Title: Tryptophanyl-tRNA synthetase (APZ42_034292), Daphnia magna

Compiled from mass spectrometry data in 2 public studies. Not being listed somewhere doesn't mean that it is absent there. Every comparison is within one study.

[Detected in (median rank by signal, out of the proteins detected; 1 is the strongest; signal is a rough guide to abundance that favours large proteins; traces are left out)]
- gut	#1100 of 5000 (1 study)
- whole body	#1100 of 4400 (1 study)
- whole organism	#880 of 2300 (1 study)